**Culture supernatant proteins of a Chryseobacterium nematophagum type IX secretion mutant versus wild type (rows 1–193 of 387)**

Proteins released into the medium by Chryseobacterium nematophagum were compared between the wild type and a mutant lacking a functional type IX secretion system (T9SS). In Bacteroidota the T9SS exports proteins that carry a conserved C-terminal target domain, including adhesins and proteases. In this species it also exports Rhs toxin complexes used in competition with related strains; these lack the domain themselves and are secreted through a partner protein that carries it. Supernatants were cleared of cells and filtered before protein precipitation.

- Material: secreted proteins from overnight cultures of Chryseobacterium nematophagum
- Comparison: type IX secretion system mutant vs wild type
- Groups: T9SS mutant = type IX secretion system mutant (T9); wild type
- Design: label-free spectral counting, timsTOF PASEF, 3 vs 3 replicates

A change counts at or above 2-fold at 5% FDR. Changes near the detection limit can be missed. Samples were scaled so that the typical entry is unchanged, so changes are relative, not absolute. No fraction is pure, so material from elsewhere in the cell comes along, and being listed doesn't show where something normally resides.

Of 1400 proteins compared, 197 were higher and 190 lower in “T9SS mutant” than in “wild type”.

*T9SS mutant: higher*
- Uncharacterized protein (D1632_08645); 52-fold, 3/3 agree, q=0.001
- Uncharacterized protein (D1632_05180); 23-fold, 3/3 agree, q=0.002
- DUF1343 domain-containing protein (D1632_07455); 19-fold, 3/3 agree, q=0.0006
- Molecular chaperone GroES (D1632_00595); 18-fold, 3/3 agree, q=0.003
- Uncharacterized protein (D1632_12930); 16-fold, 3/3 agree, q=0.001
- Orotate phosphoribosyltransferase (pyrE); 16-fold, 3/3 agree, q=0.001
- Phospholipase C, phosphocholine-specific (D1632_18070); 13-fold, 3/3 agree, q=0.002
- Fe-S cluster assembly ATPase SufC (sufC); 13-fold, 3/3 agree, q=0.003
- Ribonucleoside-diphosphate reductase subunit alpha (D1632_06470); 13-fold, 3/3 agree, q=0.01
- Acyl-ACP desaturase (D1632_10045); 13-fold, 3/3 agree, q=0.001
- Sugar kinase (D1632_14255); 12-fold, 3/3 agree, q=0.004
- D-alanine--D-alanine ligase (ddl); 11-fold, 3/3 agree, q=0.003
- Aspartate aminotransferase family protein (D1632_01490); 11-fold, 3/3 agree, q=0.004
- Peptidase M14 (D1632_11785); 11-fold, 3/3 agree, q=0.003
- Ribose 5-phosphate isomerase B (rpiB); 10-fold, 3/3 agree, q=0.001
- Trehalase (D1632_16385); 10-fold, 3/3 agree, q=0.003
- DNA ligase (ligA); 10-fold, 3/3 agree, q=0.004
- TlpA family protein disulfide reductase (D1632_17090); 9.9-fold, 3/3 agree, q=0.004
- Uncharacterized protein (D1632_12115); 9.7-fold, 3/3 agree, q=0.02
- Type 1 glutamine amidotransferase domain-containing protein (D1632_15035); 9.5-fold, 3/3 agree, q=0.02
- chorismate mutase (D1631_09965); 9.4-fold, 3/3 agree, q=0.03
- 6-carboxy-5,6,7,8-tetrahydropterin synthase (queD); 9-fold, 3/3 agree, q=0.007
- Asparagine--tRNA ligase (asnS); 8.8-fold, 3/3 agree, q=0.0003
- Polyprenyl synthetase family protein (D1631_14750); 8.6-fold, 3/3 agree, q=0.01
- Arginine--tRNA ligase (argS); 8.3-fold, 3/3 agree, q=0.01
- Phosphoribosylformylglycinamidine cyclo-ligase (purM); 8-fold, 3/3 agree, q=0.003
- Fe-S cluster assembly protein SufB (sufB); 8-fold, 3/3 agree, q=0.01
- Aldo/keto reductase (D1632_09640); 7.9-fold, 3/3 agree, q=0.0002
- Phosphate regulon transcriptional regulatory protein PhoB (D1631_07740); 7.6-fold, 3/3 agree, q=0.04
- Aminopeptidase (D1632_16650); 7.6-fold, 3/3 agree, q=0.01
- Acyl carrier protein (D1631_04610); 7.4-fold, 3/3 agree, q=0.01
- Bacterial surface antigen (D15) domain-containing protein (D1632_16890); 7.3-fold, 3/3 agree, q=0.01
- Purine nucleoside phosphorylase (D1632_17085); 7-fold, 3/3 agree, q=0.02
- MoxR family ATPase (D1632_04220); 6.6-fold, 3/3 agree, q=0.02
- Bifunctional oligoribonuclease/PAP phosphatase NrnA (D1631_17760); 6.4-fold, 3/3 agree, q=0.04
- Tryptophan--tRNA ligase (trpS); 6.4-fold, 3/3 agree, q=0.01
- Cell division protein FtsZ (ftsZ); 6.4-fold, 3/3 agree, q=0.03
- Dihydroorotase (D1632_04450); 6.2-fold, 3/3 agree, q=0.0007
- Isoaspartyl peptidase (D1632_12060); 6.2-fold, 3/3 agree, q=0.03
- 1,4-alpha-glucan branching protein (D1632_07365); 6.1-fold, 3/3 agree, q=0.03
- DUF72 domain-containing protein (D1631_06765); 6.1-fold, 3/3 agree, q=0.03
- Fe-S-binding domain-containing protein (D1632_05255); 6-fold, 3/3 agree, q=0.01
- N5-carboxyaminoimidazole ribonucleotide synthase (purK); 6-fold, 3/3 agree, q=0.02
- Riboflavin biosynthesis protein (D1632_11615); 6-fold, 3/3 agree, q=0.03
- ROK family protein (D1632_01610); 5.8-fold, 3/3 agree, q=0.02
- Class I SAM-dependent methyltransferase (D1632_03440); 5.8-fold, 3/3 agree, q=0.01
- Pantothenate synthetase (panC); 5.8-fold, 3/3 agree, q=0.01
- MmcQ/YjbR family DNA-binding protein (D1632_11620); 5.8-fold, 3/3 agree, q=0.03
- NAD-dependent epimerase/dehydratase family protein (D1632_08950); 5.8-fold, 3/3 agree, q=0.0008
- starch synthase (D1631_15570); 5.6-fold, 3/3 agree, q=0.001
- Ribosome-binding ATPase YchF (ychF); 5.6-fold, 3/3 agree, q=0.03
- Uroporphyrinogen-III synthase (D1631_02310); 5.6-fold, 3/3 agree, q=0.001
- Phenylalanine--tRNA ligase alpha subunit (pheS); 5.6-fold, 3/3 agree, q=0.03
- Lipocalin-like domain-containing protein (D1632_10870); 5.5-fold, 3/3 agree, q=0.04

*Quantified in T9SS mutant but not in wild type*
- Adenylate kinase (adk); 3/3 replicates
- Small ribosomal subunit protein uS2 (rpsB); 3/3 replicates
- arginine deiminase (D1631_01220); 3/3 replicates
- DUF3127 domain-containing protein (D1632_01910); 3/3 replicates
- ATP-dependent 6-phosphofructokinase (pfkA); 3/3 replicates
- Methylmalonyl-CoA epimerase (mce); 3/3 replicates
- ATP-grasp domain-containing protein (D1632_13325); 3/3 replicates
- Aspartate carbamoyltransferase (pyrB); 3/3 replicates
- SH3 domain-containing protein (D1632_08155); 3/3 replicates
- Bacteriocin (D1632_08650); 3/3 replicates
- Thiol peroxidase (tpx); 3/3 replicates
- Histidine--tRNA ligase (hisS); 3/3 replicates
- UDP-N-acetylglucosamine 2-epimerase (Non-hydrolyzing) (D1632_06620); 3/3 replicates
- acetyl-CoA C-acyltransferase (D1632_10435); 3/3 replicates
- 3-oxoacyl-[acyl-carrier-protein] synthase 2 (fabF); 3/3 replicates
- DUF1543 domain-containing protein (D1632_07855); 3/3 replicates
- StlD/DarB family beta-ketosynthase (D1632_00690); 3/3 replicates
- Alpha/beta hydrolase (D1632_13305); 3/3 replicates
- Uncharacterized protein (D1632_15580); 3/3 replicates
- Uncharacterized protein (D1632_16810); 3/3 replicates
- LysR family transcriptional regulator (D1631_04525); 3/3 replicates
- Carboxypeptidase Q (D1632_09880); 3/3 replicates
- Glutamine cyclotransferase (D1632_08895); 3/3 replicates
- Arginine decarboxylase (D1631_07150); 3/3 replicates
- Aminotransferase class I/II-fold pyridoxal phosphate-dependent enzyme (D1632_09715); 3/3 replicates
- Propionyl-CoA synthetase (prpE); 3/3 replicates
- YicC family protein (D1632_16430); 3/3 replicates
- Pyruvate dehydrogenase E1 component subunit alpha (pdhA); 3/3 replicates
- WG repeat-containing protein (D1632_00960); 3/3 replicates
- Glucose-1-phosphate thymidylyltransferase (rfbA); 3/3 replicates
- Alkylphosphonate utilization protein (D1632_15260); 3/3 replicates
- Nucleosidase (D1632_11240); 3/3 replicates
- Dihydrofolate synthase/folylpolyglutamate synthase (D1632_02385); 3/3 replicates
- Shikimate dehydrogenase (D1632_05320); 3/3 replicates
- Glycogen synthase (glgA); 3/3 replicates
- cysteine desulfurase (D1632_14565); 3/3 replicates
- TrmH family RNA methyltransferase (D1631_02900); 3/3 replicates
- UDP-N-acetylglucosamine 1-carboxyvinyltransferase (murA); 3/3 replicates
- Prolyl-tRNA synthetase (D1632_13565); 3/3 replicates
- MarR family transcriptional regulator (D1631_10855); 3/3 replicates
- 3-ketoacyl-ACP reductase (D1632_14825); 3/3 replicates
- Methionine aminopeptidase (map); 3/3 replicates
- 1,2-phenylacetyl-CoA epoxidase subunit A (D1632_04560); 3/3 replicates

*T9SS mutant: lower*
- T9SS C-terminal target domain-containing protein (D1632_17425); 310-fold, 3/3 agree, q=2e-06
- T9SS C-terminal target domain-containing protein (D1632_11050); 240-fold, 3/3 agree, q=3e-06
- T9SS C-terminal target domain-containing protein (D1632_11970); 150-fold, 3/3 agree, q=8e-06
- T9SS C-terminal target domain-containing protein (D1632_13485); 110-fold, 3/3 agree, q=3e-06
- T9SS C-terminal target domain-containing protein (D1632_09960); 110-fold, 3/3 agree, q=1e-05
- Gliding motility lipoprotein GldK (gldK); 97-fold, 3/3 agree, q=1e-05
- GEVED domain-containing protein (D1632_15945); 72-fold, 3/3 agree, q=9e-06
- T9SS C-terminal target domain-containing protein (D1632_01190); 66-fold, 3/3 agree, q=4e-05
- T9SS C-terminal target domain-containing protein (D1632_17685); 64-fold, 3/3 agree, q=4e-06
- GEVED domain-containing protein (D1632_14010); 55-fold, 3/3 agree, q=0.0002
- RHS repeat protein (D1632_08815); 50-fold, 3/3 agree, q=9e-05
- T9SS C-terminal target domain-containing protein (D1632_00030); 49-fold, 3/3 agree, q=2e-06
- T9SS C-terminal target domain-containing protein (D1632_13610); 47-fold, 3/3 agree, q=4e-06
- T9SS C-terminal target domain-containing protein (D1632_04965); 47-fold, 3/3 agree, q=2e-06
- T9SS C-terminal target domain-containing protein (D1632_13480); 46-fold, 3/3 agree, q=6e-06
- Uncharacterized protein (D1632_12555); 42-fold, 3/3 agree, q=7e-06
- T9SS C-terminal target domain-containing protein (D1632_09290); 40-fold, 3/3 agree, q=0.0003
- L-type lectin-like domain-containing protein (D1632_03295); 40-fold, 3/3 agree, q=0.0001
- DUF4843 domain-containing protein (D1632_03605); 38-fold, 3/3 agree, q=2e-06
- T9SS C-terminal target domain-containing protein (D1632_04700); 38-fold, 3/3 agree, q=2e-06
- Uncharacterized protein (D1632_11755); 37-fold, 3/3 agree, q=5e-06
- Thiol-activated cytolysin (D1632_04090); 37-fold, 3/3 agree, q=9e-06
- Peptidase M12A domain-containing protein (D1632_10425); 33-fold, 3/3 agree, q=8e-06
- Uncharacterized protein (D1632_05035); 30-fold, 3/3 agree, q=2e-06
- T9SS C-terminal target domain-containing protein (D1632_01235); 29-fold, 3/3 agree, q=7e-06
- Uncharacterized protein (D1632_15940); 28-fold, 3/3 agree, q=6e-06
- Aminopeptidase N (D1632_13225); 27-fold, 3/3 agree, q=3e-06
- Fibronectin type III domain-containing protein (D1632_13490); 27-fold, 3/3 agree, q=0.0002
- RHS repeat protein (D1632_15390); 26-fold, 3/3 agree, q=2e-06
- RHS repeat-associated core domain-containing protein (D1632_05400); 26-fold, 3/3 agree, q=0.0005
- RHS repeat-associated core domain-containing protein (D1632_15395); 25-fold, 3/3 agree, q=9e-06
- Uncharacterized protein (D1632_05015); 25-fold, 3/3 agree, q=2e-06
- T9SS C-terminal target domain-containing protein (D1632_13320); 24-fold, 3/3 agree, q=5e-06
- Streptolysin O (D1632_04100); 24-fold, 3/3 agree, q=9e-06
- T9SS C-terminal target domain-containing protein (D1632_04235); 23-fold, 3/3 agree, q=4e-05
- Thiol-activated cytolysin (D1632_04095); 23-fold, 3/3 agree, q=5e-06
- T9SS C-terminal target domain-containing protein (D1632_13500); 22-fold, 3/3 agree, q=9e-06
- T9SS C-terminal target domain-containing protein (D1632_00665); 22-fold, 3/3 agree, q=9e-06
- Uncharacterized protein (D1632_17050); 22-fold, 3/3 agree, q=1e-05
- T9SS C-terminal target domain-containing protein (D1632_15930); 22-fold, 3/3 agree, q=0.0001
- T9SS C-terminal target domain-containing protein (D1632_17445); 21-fold, 3/3 agree, q=1e-05
- Fibrobacter succinogenes major paralogous domain-containing protein (D1632_03365); 21-fold, 3/3 agree, q=4e-06
- Putative auto-transporter adhesin head GIN domain-containing protein (D1632_05585); 21-fold, 3/3 agree, q=5e-06
- T9SS C-terminal target domain-containing protein (D1632_16740); 21-fold, 3/3 agree, q=3e-06
- T9SS C-terminal target domain-containing protein (D1632_17680); 20-fold, 3/3 agree, q=6e-06
- Alpha/beta hydrolase (D1632_03905); 18-fold, 3/3 agree, q=5e-06
- Gliding motility-associated C-terminal domain-containing protein (D1632_13400); 17-fold, 3/3 agree, q=0.0003
- Gliding motility-associated C-terminal domain-containing protein (D1632_17905); 17-fold, 3/3 agree, q=0.0002
- RHS repeat-associated core domain-containing protein (D1632_02285); 17-fold, 3/3 agree, q=0.002
- Phage tail tape measure protein domain-containing protein (D1632_15500); 16-fold, 3/3 agree, q=0.0006
- T9SS C-terminal target domain-containing protein (D1632_10965); 15-fold, 3/3 agree, q=2e-06
- T9SS C-terminal target domain-containing protein (D1632_17135); 15-fold, 3/3 agree, q=0.0003
- T9SS C-terminal target domain-containing protein (D1632_14110); 15-fold, 3/3 agree, q=0.0004
- Energy transducer TonB (D1631_17600); 15-fold, 3/3 agree, q=0.0002
- DUF4403 family protein (D1632_02545); 15-fold, 3/3 agree, q=2e-05

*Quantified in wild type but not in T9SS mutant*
- T9SS C-terminal target domain-containing protein (D1632_13150); 3/3 replicates
- T9SS C-terminal target domain-containing protein (D1632_03715); 3/3 replicates
- T9SS C-terminal target domain-containing protein (D1632_11810); 3/3 replicates
- DUF3472 domain-containing protein (D1632_14290); 3/3 replicates
- Gliding motility-associated C-terminal domain-containing protein (D1632_12900); 3/3 replicates
- T9SS C-terminal target domain-containing protein (D1632_11065); 3/3 replicates
- GEVED domain-containing protein (D1632_04955); 3/3 replicates
- Thiol-activated cytolysin (D1632_06860); 3/3 replicates
- T9SS C-terminal target domain-containing protein (D1631_13130); 3/3 replicates
- Uncharacterized protein (D1632_03360); 3/3 replicates
- T9SS C-terminal target domain-containing protein (D1632_05325); 3/3 replicates
- T9SS C-terminal target domain-containing protein (D1632_17980); 3/3 replicates
- L-type lectin-like domain-containing protein (D1632_03300); 3/3 replicates
- Gliding motility protein (D1632_17910); 3/3 replicates
- T9SS C-terminal target domain-containing protein (D1632_13315); 3/3 replicates
- Fibrobacter succinogenes major paralogous domain-containing protein (D1632_06105); 3/3 replicates
- T9SS C-terminal target domain-containing protein (D1632_11815); 3/3 replicates
- Peptidase C1A papain C-terminal domain-containing protein (D1632_06025); 3/3 replicates
- T9SS C-terminal target domain-containing protein (D1632_13735); 3/3 replicates
- T9SS C-terminal target domain-containing protein (D1632_01350); 3/3 replicates
- T9SS C-terminal target domain-containing protein (D1632_13705); 3/3 replicates
- F5/8 type C domain-containing protein (D1632_13725); 3/3 replicates
- DUF839 domain-containing protein (D1632_10020); 3/3 replicates
- T9SS C-terminal target domain-containing protein (D1631_04930); 3/3 replicates
- RHS repeat protein (D1632_08340); 3/3 replicates
- Uncharacterized protein (D1632_07225); 3/3 replicates
- Chaperone protein DnaJ (dnaJ); 3/3 replicates
- T9SS C-terminal target domain-containing protein (D1632_17440); 3/3 replicates
- Gliding motility-associated C-terminal domain-containing protein (D1632_13410); 3/3 replicates
- T9SS C-terminal target domain-containing protein (D1632_07300); 3/3 replicates
- Cell division protein FtsX (D1632_13390); 3/3 replicates
- T9SS C-terminal target domain-containing protein (D1632_07755); 3/3 replicates
- Organic solvent tolerance protein OstA (D1631_06560); 3/3 replicates
- Uncharacterized protein (D1632_02160); 3/3 replicates
- Chromosomal replication initiator protein DnaA (dnaA); 3/3 replicates
- Protein glutaminase domain-containing protein (D1632_06030); 3/3 replicates
- RHS repeat protein (D1632_05405); 3/3 replicates
- Uncharacterized protein (D1631_16720); 3/3 replicates
- GEVED domain-containing protein (D1632_12580); 3/3 replicates
- Gliding motility-associated C-terminal domain-containing protein (D1632_03315); 3/3 replicates
- L-type lectin-like domain-containing protein (D1632_17705); 3/3 replicates

Proteins with a T9SS C-terminal target domain, RHS repeat proteins, GEVED-domain proteins and thiol-activated cytolysins fall sharply or become undetectable in the mutant supernatant, as expected when the export machinery is lost; the gliding motility lipoprotein GldK, itself a T9SS component, is also strongly reduced. The proteins that rise are mostly cytoplasmic enzymes, tRNA ligases and the chaperone GroES. These likely reflect cell lysis making up a larger share of the mutant supernatant once secreted cargo is missing, rather than active export.